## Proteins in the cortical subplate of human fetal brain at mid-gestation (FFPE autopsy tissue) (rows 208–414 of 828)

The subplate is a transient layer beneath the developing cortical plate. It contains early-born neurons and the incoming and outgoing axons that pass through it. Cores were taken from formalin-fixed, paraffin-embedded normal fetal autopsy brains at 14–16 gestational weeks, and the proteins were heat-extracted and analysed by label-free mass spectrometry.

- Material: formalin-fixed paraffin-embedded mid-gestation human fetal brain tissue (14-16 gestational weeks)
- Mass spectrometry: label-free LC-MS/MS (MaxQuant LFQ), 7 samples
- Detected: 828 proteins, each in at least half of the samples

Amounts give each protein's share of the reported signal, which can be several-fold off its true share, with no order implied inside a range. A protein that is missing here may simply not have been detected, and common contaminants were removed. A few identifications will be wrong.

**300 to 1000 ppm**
- AK1, Adenylate kinase isoenzyme 1 [P00568]
- AP2A1, AP-2 complex subunit alpha-1 [O95782]
- AP2B1, AP-2 complex subunit beta [P63010]
- ARHGDIA, Rho GDP-dissociation inhibitor 1 [P52565]
- ATP6V1A, V-type proton ATPase catalytic subunit A [P38606]
- CUTA, Protein CutA [O60888]
- EEF1D, Elongation factor 1-delta [P29692]
- GANAB, Neutral alpha-glucosidase AB [Q14697]
- GPC2, Glypican-2 [Q8N158]
- H1-2, Histone H1.2 [P16403]
- HK1, Hexokinase-1 [P19367]
- HNRNPU, Heterogeneous nuclear ribonucleoprotein U [Q00839]
- LMNB2, Lamin-B2 [Q03252]
- LRP1, Prolow-density lipoprotein receptor-related protein 1 [Q07954]
- LSAMP, Limbic system-associated membrane protein [Q13449]
- LSM3, U6 snRNA-associated Sm-like protein LSm3 [P62310]
- MAPK1, Mitogen-activated protein kinase 1 [P28482]
- MAPRE1, Microtubule-associated protein RP/EB family member 1 [Q15691]
- MATR3, Matrin-3 [P43243]
- NEFL, Neurofilament light polypeptide [P07196]
- NEFM, Neurofilament medium polypeptide [P07197]
- NFASC, Neurofascin [O94856]
- NSFL1C, NSFL1 cofactor p47 [Q9UNZ2]
- NUDT3, Diphosphoinositol polyphosphate phosphohydrolase 1 [O95989]
- PAFAH1B2, Platelet-activating factor acetylhydrolase IB subunit alpha2 [P68402]
- PALM, Paralemmin-1 [O75781]
- PDXP, Chronophin [Q96GD0]
- PEA15, Astrocytic phosphoprotein PEA-15 [Q15121]
- PHB1, Prohibitin 1 [P35232]
- PRKAR2B, cAMP-dependent protein kinase type II-beta regulatory subunit [P31323]
- PSMA6, Proteasome subunit alpha type-6 [P60900]
- PSMB5, Proteasome subunit beta type-5 [P28074]
- PSMB6, Proteasome subunit beta type-6 [P28072]
- PTMS, Parathymosin [P20962]
- RAB14, Ras-related protein Rab-14 [P61106]
- RPL12, Large ribosomal subunit protein uL11 [P30050]
- RPL6, Large ribosomal subunit protein eL6 [Q02878]
- RPL7, Large ribosomal subunit protein uL30 [P18124]
- RPS14, Small ribosomal subunit protein uS11 [P62263]
- SET/SETSIP, Protein SET [Q01105]
- TF, Serotransferrin [P02787]
- UBE2V2, Ubiquitin-conjugating enzyme E2 variant 2 [Q15819]

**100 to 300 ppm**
- ACYP1, Acylphosphatase-1 [P07311]
- ADD1, Alpha-adducin [P35611]
- AHCYL2, Adenosylhomocysteinase 3 [Q96HN2]
- AKR1A1, Aldo-keto reductase family 1 member A1 [P14550]
- AKR1B1, Aldo-keto reductase family 1 member B1 [P15121]
- ALYREF, THO complex subunit 4 [Q86V81]
- AMPH, Amphiphysin [P49418]
- ARF1/ARF3, ADP-ribosylation factor 1 [P84077]
- ATP1A1, Sodium/potassium-transporting ATPase subunit alpha-1 [P05023]
- ATP1B1, Sodium/potassium-transporting ATPase subunit beta-1 [P05026]
- ATP5PO, ATP synthase peripheral stalk subunit OSCP, mitochondrial [P48047]
- ATP6V1G2, V-type proton ATPase subunit G 2 [O95670]
- CACNA2D1, Voltage-dependent calcium channel subunit alpha-2/delta-1 [P54289]
- CALB2, Calretinin [P22676]
- CANX, Calnexin [P27824]
- CAPZA1, F-actin-capping protein subunit alpha-1 [P52907]
- CAPZB, F-actin-capping protein subunit beta [P47756]
- CARHSP1, Calcium-regulated heat-stable protein 1 [Q9Y2V2]
- CCT5, T-complex protein 1 subunit epsilon [P48643]
- CD47, Leukocyte surface antigen CD47 [Q08722]
- CEP170, Centrosomal protein of 170 kDa [Q5SW79]
- CHL1, Neural cell adhesion molecule L1-like protein [O00533]
- CIRBP, Cold-inducible RNA-binding protein [Q14011]
- CLSTN1, Calsyntenin-1 [O94985]
- CORO1A, Coronin-1A [P31146]
- CORO1C, Coronin-1C [Q9ULV4]
- CRK, Adapter molecule crk [P46108]
- CSTB, Cystatin-B [P04080]
- CYFIP1, Cytoplasmic FMR1-interacting protein 1 [Q7L576]
- DBI, Acyl-CoA-binding protein [P07108]
- DCTN1, Dynactin subunit 1 [Q14203]
- DDX17, Probable ATP-dependent RNA helicase DDX17 [Q92841]
- DNM1L, Dynamin-1-like protein [O00429]
- DSTN, Destrin [P60981]
- DYNC1I2, Cytoplasmic dynein 1 intermediate chain 2 [Q13409]
- EIF5A/EIF5A2, Eukaryotic translation initiation factor 5A-1 [P63241]
- ELAVL1, ELAV-like protein 1 [Q15717]
- ELAVL2, ELAV-like protein 2 [Q12926]
- ELAVL3, ELAV-like protein 3 [Q14576]
- EPB41L1, Band 4.1-like protein 1 [Q9H4G0]
- EXOC3L4, Exocyst complex component 3-like protein 4 [Q17RC7]
- FABP3, Fatty acid-binding protein, heart [P05413]
- FARSB, Phenylalanine--tRNA ligase beta subunit [Q9NSD9]
- FUBP1, Far upstream element-binding protein 1 [Q96AE4]
- GLOD4, Glyoxalase domain-containing protein 4 [Q9HC38]
- GMFB, Glia maturation factor beta [P60983]
- GNAS, Guanine nucleotide-binding protein G(s) subunit alpha isoforms short [P63092]
- GNG2, Guanine nucleotide-binding protein G(I)/G(S)/G(O) subunit gamma-2 [P59768]
- GSTP1, Glutathione S-transferase P [P09211]
- H1-10, Histone H1.10 [Q92522]
- HINT1, Adenosine 5'-monophosphoramidase HINT1 [P49773]
- HMGB1/HMGB1P1, High mobility group protein B1 [P09429]
- HNRNPA0, Heterogeneous nuclear ribonucleoprotein A0 [Q13151]
- HNRNPA3, Heterogeneous nuclear ribonucleoprotein A3 [P51991]
- HSD17B10, 3-hydroxyacyl-CoA dehydrogenase type-2 [Q99714]
- HSP90B1, Endoplasmin [P14625]
- HSPA4, Heat shock 70 kDa protein 4 [P34932]
- HSPA9, Stress-70 protein, mitochondrial [P38646]
- HSPD1, 60 kDa heat shock protein, mitochondrial [P10809]
- IGSF21, Immunoglobulin superfamily member 21 [Q96ID5]
- IGSF8, Immunoglobulin superfamily member 8 [Q969P0]
- ILF2, Interleukin enhancer-binding factor 2 [Q12905]
- ISYNA1, Inositol-3-phosphate synthase 1 [Q9NPH2]
- KBTBD11, Kelch repeat and BTB domain-containing protein 11 [O94819]
- KHSRP, Far upstream element-binding protein 2 [Q92945]
- KIF2A, Kinesin-like protein KIF2A [O00139]
- KRAS, GTPase KRas [P01116]
- LASP1, LIM and SH3 domain protein 1 [Q14847]
- MAP1LC3B/MAP1LC3B2, Microtubule-associated protein 1 light chain 3 beta [Q9GZQ8]
- MAP6, Microtubule-associated protein 6 [Q96JE9]
- MYL12A/MYL12B, Myosin regulatory light chain 12A [P19105]
- MYL6, Myosin light polypeptide 6 [P60660]
- MYO5A, Unconventional myosin-Va [Q9Y4I1]
- NACA, Nascent polypeptide-associated complex subunit alpha [Q13765]
- NAGK, N-acetyl-D-glucosamine kinase [Q9UJ70]
- NAP1L4, Nucleosome assembly protein 1-like 4 [Q99733]
- NEDD8, Ubiquitin-like protein NEDD8 [Q15843]
- NES, Nestin [P48681]
- NME2/NME2P1, Nucleoside diphosphate kinase B [P22392]
- NOVA2, RNA-binding protein Nova-2 [Q9UNW9]
- NPM1, Nucleophosmin [P06748]
- NSF, Vesicle-fusing ATPase [P46459]
- OXSR1, Serine/threonine-protein kinase OSR1 [O95747]
- PARK7, Parkinson disease protein 7 [Q99497]
- PARP1, Poly [ADP-ribose] polymerase 1 [P09874]
- PCBP2, Poly(rC)-binding protein 2 [Q15366]
- PDCD5, Programmed cell death protein 5 [O14737]
- PDIA3, Protein disulfide-isomerase A3 [P30101]
- PFDN1, Prefoldin subunit 1 [O60925]
- PFDN2, Prefoldin subunit 2 [Q9UHV9]
- PFKL, ATP-dependent 6-phosphofructokinase, liver type [P17858]
- PFN2, Profilin-2 [P35080]
- PGM2L1, Glucose 1,6-bisphosphate synthase [Q6PCE3]
- PHB2, Prohibitin-2 [Q99623]
- PHGDH, D-3-phosphoglycerate dehydrogenase [O43175]
- PLPPR3, Phospholipid phosphatase-related protein type 3 [Q6T4P5]
- PPA1, Inorganic pyrophosphatase [Q15181]
- PPP2R5E, Serine/threonine-protein phosphatase 2A 56 kDa regulatory subunit epsilon isoform [Q16537]
- PPP3CA, Protein phosphatase 3 catalytic subunit alpha [Q08209]
- PPP3CB, Serine/threonine-protein phosphatase 2B catalytic subunit beta isoform [P16298]
- PRDX6, Peroxiredoxin-6 [P30041]
- PRKACB, cAMP-dependent protein kinase catalytic subunit beta [P22694]
- PRR36, Proline-rich protein 36 [Q9H6K5]
- PSMA2, Proteasome subunit alpha type-2 [P25787]
- PSMA3, Proteasome subunit alpha type-3 [P25788]
- PSMA5, Proteasome subunit alpha type-5 [P28066]
- PSPC1, Paraspeckle component 1 [Q8WXF1]
- PTPRS, Receptor-type tyrosine-protein phosphatase S [Q13332]
- PTPRZ1, Receptor-type tyrosine-protein phosphatase zeta [P23471]
- PYGB, Glycogen phosphorylase, brain form [P11216]
- QDPR, Dihydropteridine reductase [P09417]
- RAB10, Ras-related protein Rab-10 [P61026]
- RAB18, Ras-related protein Rab-18 [Q9NP72]
- RAB3A, Ras-related protein Rab-3A [P20336]
- RAB5C, Ras-related protein Rab-5C [P51148]
- RAB6B, Ras-related protein Rab-6B [Q9NRW1]
- RACK1, Small ribosomal subunit protein RACK1 [P63244]
- RAP1B/RAP1A/RAP1BL, Ras-related protein Rap-1b [P61224]
- RBM39, RNA-binding protein 39 [Q14498]
- RPL11, Large ribosomal subunit protein uL5 [P62913]
- RPL18, Large ribosomal subunit protein eL18 [Q07020]
- RPL22, Large ribosomal subunit protein eL22 [P35268]
- RPL30, Large ribosomal subunit protein eL30 [P62888]
- RPL8, Large ribosomal subunit protein uL2 [P62917]
- RPLP0/RPLP0P6, Large ribosomal subunit protein uL10 [P05388]
- RPS10/RPS10P5, Small ribosomal subunit protein eS10 [P46783]
- RPS13, Small ribosomal subunit protein uS15 [P62277]
- RPS18, Small ribosomal subunit protein uS13 [P62269]
- RPS19, Small ribosomal subunit protein eS19 [P39019]
- RPS2, Small ribosomal subunit protein uS5 [P15880]
- RPS28, Small ribosomal subunit protein eS28 [P62857]
- RPS4X, Small ribosomal subunit protein eS4, X isoform [P62701]
- RPS8, Small ribosomal subunit protein eS8 [P62241]
- RUVBL1, RuvB-like 1 [Q9Y265]
- RUVBL2, RuvB-like 2 [Q9Y230]
- SARS1, Serine--tRNA ligase, cytoplasmic [P49591]
- SEPTIN3, Neuronal-specific septin-3 [Q9UH03]
- SEPTIN5, Septin-5 [Q99719]
- SEPTIN7, Septin-7 [Q16181]
- SH3BGRL3, SH3 domain-binding glutamic acid-rich-like protein 3 [Q9H299]
- SLC3A2, Amino acid transporter heavy chain SLC3A2 [P08195]
- SNAP25, Synaptosomal-associated protein 25 [P60880]
- SNAP91, Clathrin coat assembly protein AP180 [O60641]
- SRM, Spermidine synthase [P19623]
- SRP14, Signal recognition particle 14 kDa protein [P37108]
- SRSF10, Serine/arginine-rich splicing factor 10 [O75494]
- ST13/ST13P4/ST13P5, Hsc70-interacting protein [P50502]
- STIP1, Stress-induced-phosphoprotein 1 [P31948]
- STX1B, Syntaxin-1B [P61266]
- TAGLN3, Transgelin-3 [Q9UI15]
- TBCB, Tubulin-folding cofactor B [Q99426]
- TMPO, Lamina-associated polypeptide 2, isoforms beta/gamma [P42167]
- TNR, Tenascin-R [Q92752]
- TPM1, Tropomyosin alpha-1 chain [P09493]
- TPM4, Tropomyosin alpha-4 chain [P67936]
- TRIM2, Tripartite motif-containing protein 2 [Q9C040]
- TXN, Thioredoxin [P10599]
- UBE2V1, Ubiquitin-conjugating enzyme E2 variant 1 [Q13404]
- UBQLN4/UBQLN1, Ubiquilin-4 [Q9NRR5]
- VAMP2, Vesicle-associated membrane protein 2 [P63027]
- VAPB, Vesicle-associated membrane protein-associated protein B/C [O95292]
- VDAC1, Non-selective voltage-gated ion channel VDAC1 [P21796]
- VDAC2, Non-selective voltage-gated ion channel VDAC2 [P45880]
- WDR1, WD repeat-containing protein 1 [O75083]
- XRCC6, X-ray repair cross-complementing protein 6 [P12956]